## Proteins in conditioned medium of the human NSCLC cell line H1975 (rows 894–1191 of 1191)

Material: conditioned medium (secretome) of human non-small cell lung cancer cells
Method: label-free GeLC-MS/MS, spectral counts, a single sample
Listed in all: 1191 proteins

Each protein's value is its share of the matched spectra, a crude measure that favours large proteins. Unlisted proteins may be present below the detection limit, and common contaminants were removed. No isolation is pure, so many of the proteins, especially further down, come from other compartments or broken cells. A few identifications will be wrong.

894. TIMM13 [Q9Y5L4] [0.025%, annotated in: mitochondrion]
895. B4GAT1 [O43505] [0.025%, annotated in: Golgi]
896. JPT2 [Q9H910] [0.025%, annotated in: cytoplasm and nucleus]
897. CAPZA2 [P47755] [0.025%]
898. CUTC [Q9NTM9] [0.025%, annotated in: cytoplasm and nucleus]
899. MT1X [P80297] [0.025%]
900. VBP1 [P61758] [0.025%, annotated in: cytoplasm and nucleus]
901. AIFM1 [O95831] [0.025%, annotated in: mitochondrion and cytoplasm]
902. WDR77 [Q9BQA1] [0.025%, annotated in: nucleus and cytoplasm]
903. EIF3K [Q9UBQ5] [0.025%, annotated in: nucleus and cytoplasm]
904. CBX5 [P45973] [0.025%, annotated in: nucleus and chromosome]
905. PRKACA [P17612] [0.025%, annotated in: cytoplasm and cell membrane]
906. DOHH [Q9BU89] [0.025%]
907. LAMB2 [P55268] [0.025%, annotated in: secreted and extracellular space]
908. DRG1 [Q9Y295] [0.025%, annotated in: nucleus and cytoplasm]
909. PITPNA [Q00169] [0.025%, annotated in: cytoplasm and nucleus]
910. MRI1 [Q9BV20] [0.025%, annotated in: nucleus and cytoplasm]
911. ZYX [Q15942] [0.025%, annotated in: cytoplasm and cytoskeleton]
912. ENAH [Q8N8S7] [0.025%, annotated in: cytoplasm and cytoskeleton]
913. ALAD [P13716] [0.025%, annotated in: cytoplasm and cytosol]
914. SH3BGRL3 [Q9H299] [0.025%, annotated in: cytoplasm and cytosol]
915. RCC1 [P18754] [0.025%, annotated in: nucleus and chromosome]
916. RPIA [P49247] [0.025%]
917. PHF5A [Q7RTV0] [0.025%, annotated in: nucleus]
918. DUSP23 [Q9BVJ7] [0.02%, annotated in: cytoplasm and cytosol]
919. HNRNPM [P52272] [0.02%, annotated in: nucleus and nucleolus]
920. DDX1 [Q92499] [0.02%, annotated in: nucleus and cytoplasm]
921. RTN4RL1 [Q86UN2] [0.02%, annotated in: cell membrane and membrane raft]
922. GABARAP [O95166] [0.02%, annotated in: cytoplasmic vesicle and autophagosome membrane]
923. GALC [P54803] [0.02%, annotated in: lysosome]
924. RPL13 [P26373] [0.02%, annotated in: cytoplasm]
925. EFNB1 [P98172] [0.02%, annotated in: cell membrane and membrane raft]
926. CYB5A [P00167] [0.02%, annotated in: endoplasmic reticulum and microsome membrane]
927. NUTF2 [P61970] [0.02%, annotated in: cytoplasm and cytosol]
928. ELAC2 [Q9BQ52] [0.02%, annotated in: mitochondrion and nucleus]
929. RPS28 [P62857] [0.02%, annotated in: cytoplasm and cytosol]
930. DPYSL3 [Q14195] [0.02%, annotated in: cytoplasm and cell projection]
931. PIN4 [Q9Y237] [0.02%, annotated in: nucleus and nucleolus]
932. SF3B6 [Q9Y3B4] [0.02%, annotated in: nucleus]
933. HEBP2 [Q9Y5Z4] [0.02%, annotated in: cytoplasm and mitochondrion]
934. SMPD1 [P17405] [0.02%, annotated in: lysosome and lipid droplet]
935. MICA [Q29983] [0.02%, annotated in: cell membrane and cytoplasm]
936. SAAL1 [Q96ER3] [0.02%, annotated in: nucleus]
937. REEP5 [Q00765] [0.02%, annotated in: endoplasmic reticulum and sarcoplasmic reticulum membrane]
938. PRKAR1A [P10644] [0.02%, annotated in: cell membrane]
939. UBE2C [O00762] [0.02%]
940. COA6 [Q5JTJ3] [0.02%, annotated in: mitochondrion]
941. TWSG1 [Q9GZX9] [0.02%, annotated in: secreted]
942. APRT [P07741] [0.02%, annotated in: cytoplasm]
943. PSMG3 [Q9BT73] [0.02%]
944. EIF2B2 [P49770] [0.02%, annotated in: cytoplasm and cytosol]
945. OSGEP [Q9NPF4] [0.02%, annotated in: cytoplasm and nucleus]
946. ACE [P12821] [0.02%, annotated in: cell membrane and cytoplasm]
947. ARPC5L [Q9BPX5] [0.02%, annotated in: cytoplasm and cytoskeleton]
948. DHPS [P49366] [0.02%]
949. LSM6 [P62312] [0.02%, annotated in: cytoplasm and nucleus]
950. RPS17 [P08708] [0.02%, annotated in: cytoplasm and nucleus]
951. DNPH1 [O43598] [0.02%, annotated in: cytoplasm and nucleus]
952. MIX23 [Q4VC31] [0.02%]
953. CHMP4B [Q9H444] [0.02%, annotated in: cytoplasm and cytosol]
954. ARPC5 [O15511] [0.02%, annotated in: cytoplasm and cytoskeleton]
955. AP1S1 [P61966] [0.02%, annotated in: Golgi and cytoplasmic vesicle membrane]
956. SNU13 [P55769] [0.02%, annotated in: nucleus and nucleolus]
957. ZNRD2 [O60232] [0.02%, annotated in: cytoplasm]
958. NR2C2AP [Q86WQ0] [0.02%, annotated in: nucleus]
959. PPP1R2 [P41236] [0.02%]
960. SRSF3 [P84103] [0.02%, annotated in: nucleus and cytoplasm]
961. TMPO [P42167] [0.02%, annotated in: nucleus and cytoplasm]
962. DDX39A [O00148] [0.02%, annotated in: nucleus and cytoplasm]
963. EEF1A2 [Q05639] [0.02%, annotated in: endoplasmic reticulum]
964. FSTL3 [O95633] [0.02%, annotated in: secreted and nucleus]
965. CRIP1 [P50238] [0.02%]
966. GPX1 [P07203] [0.02%, annotated in: cytoplasm and mitochondrion]
967. SCFD1 [Q8WVM8] [0.02%, annotated in: cytoplasm and endoplasmic reticulum]
968. TRIP10 [Q15642] [0.02%, annotated in: cytoplasm and cytoskeleton]
969. ISOC1 [Q96CN7] [0.02%]
970. GPS1 [Q13098] [0.02%, annotated in: cytoplasm and nucleus]
971. AP2A1 [O95782] [0.02%, annotated in: cell membrane and membrane]
972. HLA-A [P04439] [0.02%, annotated in: cell membrane and endoplasmic reticulum]
973. HINT1 [P49773] [0.02%, annotated in: cytoplasm and nucleus]
974. BAX [Q07812] [0.02%, annotated in: mitochondrion and cytoplasm]
975. SF1 [Q15637] [0.02%, annotated in: nucleus]
976. DNPEP [Q9ULA0] [0.02%, annotated in: cytoplasm]
977. CARS1 [P49589] [0.02%, annotated in: cytoplasm]
978. DSP [P15924] [0.02%, annotated in: cell junction and desmosome]
979. PSMB9 [P28065] [0.02%, annotated in: cytoplasm and nucleus]
980. ADAM10 [O14672] [0.02%, annotated in: cell membrane and Golgi]
981. BLVRB [P30043] [0.02%, annotated in: cytoplasm]
982. ACTL6A [O96019] [0.02%, annotated in: nucleus]
983. RHOA [P61586] [0.02%, annotated in: cell membrane and cytoplasm]
984. MAT2B [Q9NZL9] [0.02%]
985. PREP [P48147] [0.02%, annotated in: cytoplasm]
986. ANXA5 [P08758] [0.02%]
987. CHMP1A [Q9HD42] [0.02%, annotated in: cytoplasm and endosome membrane]
988. CNPY2 [Q9Y2B0] [0.02%, annotated in: endoplasmic reticulum]
989. RAB5C [P51148] [0.02%, annotated in: cell membrane and early endosome membrane]
990. CRABP2 [P29373] [0.02%, annotated in: cytoplasm and endoplasmic reticulum]
991. ELOB [Q15370] [0.02%, annotated in: nucleus]
992. WDR12 [Q9GZL7] [0.02%, annotated in: nucleus and nucleolus]
993. BROX [Q5VW32] [0.02%, annotated in: nucleus]
994. ATP6V1B2 [P21281] [0.02%, annotated in: apical cell membrane and melanosome]
995. BTF3 [P20290] [0.02%, annotated in: cytoplasm and nucleus]
996. PLCB3 [Q01970] [0.02%, annotated in: cytoplasm and membrane]
997. SMC2 [O95347] [0.02%, annotated in: nucleus and cytoplasm]
998. SERPINA3 [P01011] [0.02%, annotated in: secreted]
999. KPNA4 [O00629] [0.02%, annotated in: cytoplasm and nucleus]
1000. B3GAT3 [O94766] [0.02%, annotated in: Golgi]
1001. RAC1 [P63000] [0.02%, annotated in: cell membrane and melanosome]
1002. CCN1 [O00622] [0.02%, annotated in: secreted]
1003. AKR1C1 [Q04828] [0.02%, annotated in: cytoplasm and cytosol]
1004. ALYREF [Q86V81] [0.02%, annotated in: nucleus and cytoplasm]
1005. COPS3 [Q9UNS2] [0.02%, annotated in: cytoplasm and nucleus]
1006. RPS19 [P39019] [0.02%, annotated in: cytoplasm and nucleus]
1007. PPP4C [P60510] [0.02%, annotated in: cytoplasm and nucleus]
1008. DNAJB1 [P25685] [0.02%, annotated in: cytoplasm and nucleus]
1009. IL18 [Q14116] [0.02%, annotated in: cytoplasm and cytosol]
1010. ACYP1 [P07311] [0.02%]
1011. RPS8 [P62241] [0.02%, annotated in: cytoplasm and membrane]
1012. CDK1 [P06493] [0.02%, annotated in: nucleus and cytoplasm]
1013. SSU72 [Q9NP77] [0.02%, annotated in: nucleus and cytoplasm]
1014. ACAT2 [Q9BWD1] [0.02%, annotated in: cytoplasm and cytosol]
1015. DCTN1 [Q14203] [0.02%, annotated in: cytoplasm and cytoskeleton]
1016. HNRNPU [Q00839] [0.02%, annotated in: nucleus and chromosome]
1017. PSMB4 [P28070] [0.02%, annotated in: cytoplasm and nucleus]
1018. SFTPB [P07988] [0.02%, annotated in: secreted and extracellular space]
1019. STOM [P27105] [0.02%, annotated in: cell membrane and cytoplasm]
1020. GART [P22102] [0.02%]
1021. TJP1 [Q07157] [0.02%, annotated in: cell membrane and cell junction]
1022. TCEA1 [P23193] [0.02%, annotated in: nucleus]
1023. IFI35 [P80217] [0.02%, annotated in: cytoplasm and nucleus]
1024. GPX4 [P36969] [0.02%, annotated in: mitochondrion and cytoplasm]
1025. CHID1 [Q9BWS9] [0.02%, annotated in: secreted and lysosome]
1026. MUC1 [P15941] [0.02%, annotated in: apical cell membrane and secreted]
1027. CST6 [Q15828] [0.02%, annotated in: secreted]
1028. HNRNPR [O43390] [0.02%, annotated in: nucleus and microsome]
1029. VASN [Q6EMK4] [0.02%, annotated in: membrane and secreted]
1030. ABCE1 [P61221] [0.02%, annotated in: cytoplasm and mitochondrion]
1031. CLN5 [O75503] [0.015%, annotated in: lysosome and membrane]
1032. KIAA0319L [Q8IZA0] [0.015%, annotated in: cytoplasmic granule membrane and Golgi]
1033. SNAPIN [O95295] [0.015%, annotated in: membrane and cytoplasm]
1034. SNRPD3 [P62318] [0.015%, annotated in: cytoplasm and cytosol]
1035. PTMS [P20962] [0.015%]
1036. CARHSP1 [Q9Y2V2] [0.015%, annotated in: cytoplasm and p-body]
1037. RBBP9 [O75884] [0.015%]
1038. RBX1 [P62877] [0.015%, annotated in: cytoplasm and nucleus]
1039. IMPA1 [P29218] [0.015%, annotated in: cytoplasm]
1040. STAG2 [Q8N3U4] [0.015%, annotated in: nucleus and chromosome]
1041. SDCBP [O00560] [0.015%, annotated in: cell junction and focal adhesion]
1042. TES [Q9UGI8] [0.015%, annotated in: cytoplasm and cell junction]
1043. PGM2L1 [Q6PCE3] [0.015%, annotated in: cytoplasm and cytosol]
1044. SNRPC [P09234] [0.015%, annotated in: nucleus]
1045. NIT2 [Q9NQR4] [0.015%, annotated in: cytoplasm]
1046. CHST14 [Q8NCH0] [0.015%, annotated in: Golgi]
1047. PCOLCE2 [Q9UKZ9] [0.015%, annotated in: secreted]
1048. SIL1 [Q9H173] [0.015%, annotated in: endoplasmic reticulum]
1049. SEPTIN10 [Q9P0V9] [0.015%, annotated in: cytoplasm and cytoskeleton]
1050. SNRPE [P62304] [0.015%, annotated in: cytoplasm and cytosol]
1051. COPS7A [Q9UBW8] [0.015%, annotated in: cytoplasm and nucleus]
1052. DIP2B [Q9P265] [0.015%, annotated in: cell projection and dendrite]
1053. ITGA5 [P08648] [0.015%, annotated in: cell membrane and cell junction]
1054. ICAM1 [P05362] [0.015%, annotated in: membrane]
1055. LCN2 [P80188] [0.015%, annotated in: secreted and cytoplasmic granule lumen]
1056. SNRPB2 [P08579] [0.015%, annotated in: nucleus]
1057. XPOT [O43592] [0.015%, annotated in: nucleus and cytoplasm]
1058. TXNL4A [P83876] [0.015%, annotated in: nucleus]
1059. UCK2 [Q9BZX2] [0.015%]
1060. HSPA14 [Q0VDF9] [0.015%, annotated in: cytoplasm and cytosol]
1061. UBA3 [Q8TBC4] [0.015%]
1062. CRTAP [O75718] [0.015%, annotated in: secreted and extracellular space]
1063. POFUT1 [Q9H488] [0.015%, annotated in: endoplasmic reticulum]
1064. CUL1 [Q13616] [0.015%]
1065. EDN2 [P20800] [0.015%, annotated in: secreted]
1066. ARRB1 [P49407] [0.015%, annotated in: cytoplasm and nucleus]
1067. KEAP1 [Q14145] [0.015%, annotated in: cytoplasm and nucleus]
1068. KCTD12 [Q96CX2] [0.015%, annotated in: presynaptic cell membrane and postsynaptic cell membrane]
1069. HSP90AB2P [Q58FF8] [0.015%, annotated in: cytoplasm]
1070. TUBA1A [Q71U36] [0.015%, annotated in: cytoplasm and cytoskeleton]
1071. UBE2D3 [P61077] [0.015%, annotated in: cell membrane and endosome membrane]
1072. RPL27 [P61353] [0.015%, annotated in: cytoplasm and cytosol]
1073. RPL8 [P62917] [0.015%, annotated in: cytoplasm]
1074. PYM1 [Q9BRP8] [0.015%, annotated in: cytoplasm and nucleus]
1075. SRGN [P10124] [0.015%, annotated in: cytoplasmic granule and cytolytic granule]
1076. GNG12 [Q9UBI6] [0.015%, annotated in: cell membrane]
1077. MGP [P08493] [0.015%, annotated in: secreted]
1078. MYL9 [P24844] [0.015%, annotated in: cytoplasm and cytoskeleton]
1079. ACP5 [P13686] [0.015%, annotated in: lysosome]
1080. NF2 [P35240] [0.015%, annotated in: cell projection and filopodium membrane]
1081. SHMT1 [P34896] [0.015%, annotated in: cytoplasm]
1082. BIN1 [O00499] [0.015%, annotated in: nucleus and cytoplasm]
1083. CCN3 [P48745] [0.015%, annotated in: secreted and cytoplasm]
1084. RPL22 [P35268] [0.015%, annotated in: cytoplasm]
1085. UBE2E1 [P51965] [0.015%, annotated in: nucleus]
1086. SF3B4 [Q15427] [0.015%, annotated in: nucleus]
1087. ADISSP [Q9GZN8] [0.015%, annotated in: secreted]
1088. CRIP2 [P52943] [0.015%]
1089. ARHGAP1 [Q07960] [0.015%, annotated in: cytoplasm]
1090. AK6 [Q9Y3D8] [0.015%, annotated in: cytoplasm and nucleus]
1091. FUCA1 [P04066] [0.015%, annotated in: lysosome]
1092. MATR3 [P43243] [0.015%, annotated in: nucleus]
1093. NCKAP1 [Q9Y2A7] [0.015%, annotated in: cell membrane and cell projection]
1094. GNB2 [P62879] [0.015%, annotated in: cytoplasm and perinuclear region]
1095. NOTCH2 [Q04721] [0.015%, annotated in: cell membrane and nucleus]
1096. PPME1 [Q9Y570] [0.015%]
1097. SRSF2 [Q01130] [0.015%, annotated in: nucleus and nucleoplasm]
1098. PICALM [Q13492] [0.015%, annotated in: cell membrane and membrane]
1099. SEPTIN6 [Q14141] [0.015%, annotated in: cytoplasm and cytoskeleton]
1100. GNPTG [Q9UJJ9] [0.015%, annotated in: secreted and Golgi]
1101. ADGRG6 [Q86SQ4] [0.015%, annotated in: cell membrane]
1102. RAD23A [P54725] [0.015%, annotated in: nucleus]
1103. TIAL1 [Q01085] [0.015%, annotated in: nucleus and cytoplasm]
1104. GCG [P01275] [0.015%, annotated in: secreted]
1105. U2AF1 [Q01081] [0.015%, annotated in: nucleus]
1106. NAA10 [P41227] [0.015%, annotated in: cytoplasm and nucleus]
1107. C11orf68 [Q9H3H3] [0.015%]
1108. GNPNAT1 [Q96EK6] [0.015%, annotated in: Golgi and endosome membrane]
1109. H2AC14 [Q99878] [0.015%, annotated in: nucleus and chromosome]
1110. REXO2 [Q9Y3B8] [0.015%, annotated in: mitochondrion and cytoplasm]
1111. HMGN2 [P05204] [0.015%, annotated in: nucleus and cytoplasm]
1112. FLII [Q13045] [0.015%, annotated in: nucleus and cytoplasm]
1113. DYNC1I2 [Q13409] [0.015%, annotated in: cytoplasm and cytoskeleton]
1114. DCUN1D1 [Q96GG9] [0.015%, annotated in: nucleus and cytoplasm]
1115. GCLM [P48507] [0.015%]
1116. XPO5 [Q9HAV4] [0.015%, annotated in: nucleus and cytoplasm]
1117. MAD2L1 [Q13257] [0.015%, annotated in: nucleus and chromosome]
1118. PFDN6 [O15212] [0.015%]
1119. NAP1L4 [Q99733] [0.015%, annotated in: nucleus and cytoplasm]
1120. C1QBP [Q07021] [0.015%, annotated in: mitochondrion and nucleus]
1121. HEBP1 [Q9NRV9] [0.015%, annotated in: cytoplasm]
1122. SOD2 [P04179] [0.015%, annotated in: mitochondrion]
1123. EXT2 [Q93063] [0.015%, annotated in: Golgi and endoplasmic reticulum]
1124. MYG1 [Q9HB07] [0.015%, annotated in: nucleus and nucleoplasm]
1125. MOB1A [Q9H8S9] [0.015%]
1126. B4GALT4 [O60513] [0.015%, annotated in: Golgi and secreted]
1127. APIP [Q96GX9] [0.015%, annotated in: cytoplasm]
1128. NEDD8 [Q15843] [0.015%, annotated in: nucleus]
1129. UFD1 [Q92890] [0.015%, annotated in: nucleus and cytoplasm]
1130. U2AF2 [P26368] [0.015%, annotated in: nucleus]
1131. MCM7 [P33993] [0.015%, annotated in: nucleus and chromosome]
1132. GNAI2 [P04899] [0.015%, annotated in: cytoplasm and cytoskeleton]
1133. ULBP2 [Q9BZM5] [0.015%, annotated in: cell membrane and endoplasmic reticulum]
1134. POLR2E [P19388] [0.015%, annotated in: nucleus and nucleolus]
1135. SNRPF [P62306] [0.015%, annotated in: cytoplasm and cytosol]
1136. HSPA4L [O95757] [0.015%, annotated in: cytoplasm and nucleus]
1137. GFUS [Q13630] [0.015%]
1138. BZW1 [Q7L1Q6] [0.015%]
1139. MTPN [P58546] [0.015%, annotated in: cytoplasm and nucleus]
1140. CCN2 [P29279] [0.015%, annotated in: secreted and extracellular space]
1141. PPP3CA [Q08209] [0.015%, annotated in: cytoplasm and cell membrane]
1142. SUGT1 [Q9Y2Z0] [0.015%, annotated in: cytoplasm and nucleus]
1143. CAVIN1 [Q6NZI2] [0.015%, annotated in: membrane and caveola]
1144. METAP2 [P50579] [0.015%, annotated in: cytoplasm]
1145. FBXO2 [Q9UK22] [0.015%, annotated in: cytoplasm and microsome membrane]
1146. AXL [P30530] [0.015%, annotated in: cell membrane]
1147. DDX42 [Q86XP3] [0.015%, annotated in: cytoplasm and nucleus]
1148. S100A13 [Q99584] [0.015%, annotated in: cytoplasm and secreted]
1149. HMGB3 [O15347] [0.015%, annotated in: nucleus and chromosome]
1150. PLA2G15 [Q8NCC3] [0.015%, annotated in: lysosome and secreted]
1151. TMSB10 [P63313] [0.015%, annotated in: cytoplasm and cytoskeleton]
1152. ATP6V1G1 [O75348] [0.015%, annotated in: apical cell membrane]
1153. CDC42 [P60953] [0.015%, annotated in: cell membrane and cytoplasm]
1154. NQO1 [P15559] [0.015%, annotated in: cytoplasm and cytosol]
1155. PURA [Q00577] [0.015%, annotated in: nucleus]
1156. CAPN2 [P17655] [0.015%, annotated in: cytoplasm and cell membrane]
1157. S100A8 [P05109] [0.015%, annotated in: secreted and cytoplasm]
1158. AP2M1 [Q96CW1] [0.015%, annotated in: cell membrane and membrane]
1159. RPS23 [P62266] [0.015%, annotated in: cytoplasm and cytosol]
1160. DTD1 [Q8TEA8] [0.015%, annotated in: nucleus and cytoplasm]
1161. NUCKS1 [Q9H1E3] [0.015%, annotated in: nucleus and chromosome]
1162. RPA2 [P15927] [0.015%, annotated in: nucleus and pml body]
1163. CUL4B [Q13620] [0.015%, annotated in: cytoplasm and nucleus]
1164. RAE1 [P78406] [0.015%, annotated in: cytoplasm and nucleus]
1165. EXOSC7 [Q15024] [0.015%, annotated in: nucleus and nucleolus]
1166. USP15 [Q9Y4E8] [0.015%, annotated in: cytoplasm and nucleus]
1167. CIAPIN1 [Q6FI81] [0.015%, annotated in: cytoplasm and nucleus]
1168. GLRX [P35754] [0.015%, annotated in: cytoplasm]
1169. B4GALT1 [P15291] [0.015%, annotated in: Golgi and cell membrane]
1170. ADSL [P30566] [0.015%]
1171. EIF5B [O60841] [0.015%, annotated in: cytoplasm]
1172. ASL [P04424] [0.015%]
1173. MAN2B2 [Q9Y2E5] [0.015%, annotated in: secreted]
1174. FARSB [Q9NSD9] [0.015%, annotated in: cytoplasm]
1175. NAA50 [Q9GZZ1] [0.015%, annotated in: cytoplasm and nucleus]
1176. LOX [P28300] [0.015%, annotated in: secreted and extracellular space]
1177. TOLLIP [Q9H0E2] [0.015%, annotated in: cytoplasm and endosome]
1178. PLPBP [O94903] [0.015%]
1179. DUSP3 [P51452] [0.015%, annotated in: nucleus and cytoplasm]
1180. HAT1 [O14929] [0.015%, annotated in: nucleus and mitochondrion]
1181. SH3BGRL [O75368] [0.015%, annotated in: cytoplasm and cytosol]
1182. ACTR1A [P61163] [0.015%, annotated in: cytoplasm and cytoskeleton]
1183. SERPINI1 [Q99574] [0.015%, annotated in: secreted and cytoplasmic vesicle]
1184. UXS1 [Q8NBZ7] [0.015%, annotated in: Golgi]
1185. RAB2A [P61019] [0.015%, annotated in: endoplasmic reticulum and melanosome]
1186. RAB1A [P62820] [0.015%, annotated in: Golgi and endoplasmic reticulum]
1187. PDCD6 [O75340] [0.015%, annotated in: endoplasmic reticulum and cytoplasmic vesicle]
1188. MVP [Q14764] [0.015%, annotated in: cytoplasm and nucleus]
1189. AKR1C3 [P42330] [0.015%, annotated in: cytoplasm]
1190. FKBP2 [P26885] [0.015%, annotated in: endoplasmic reticulum]
1191. IMPDH1 [P20839] [0.015%, annotated in: cytoplasm and nucleus]